# Arabidopsis thaliana HSP22.0 – 22.0 kDa heat shock protein

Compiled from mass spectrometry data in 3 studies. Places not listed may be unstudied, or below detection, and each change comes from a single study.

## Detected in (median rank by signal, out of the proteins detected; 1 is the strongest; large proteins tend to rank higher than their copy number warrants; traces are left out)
- seed — no. 2000 of 7800 (1 study)

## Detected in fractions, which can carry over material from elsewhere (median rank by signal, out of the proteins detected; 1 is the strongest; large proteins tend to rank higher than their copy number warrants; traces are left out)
- seed, polysomes — no. 200 of 5300 (1 study)
- seed, monosomes — no. 640 of 6300 (1 study)

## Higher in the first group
- high light plus heat vs normal conditions, both sampled at 18:00, in rosette leaves of Arabidopsis thaliana accession Landsberg erecta plants grown under long days, non-aqueous fractionation gradients summed: quantified only in Ler 18:00 high light (n=3)
- imbibed (48 h) vs after-ripened seeds, monosomal fraction, in seeds of Arabidopsis thaliana accession Cvi-0: 5.1-fold (n=3)
- Cvi-0 vs Col-0, imbibed seeds, polysomal fraction, in seeds of Arabidopsis thaliana accession Cvi-0 vs seeds of Arabidopsis thaliana accession Col-0: 44-fold (n=3)

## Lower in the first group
- imbibed (48 h) vs freshly harvested seeds, polysomal fraction, in seeds of Arabidopsis thaliana accession Col-0: 17-fold (n=3)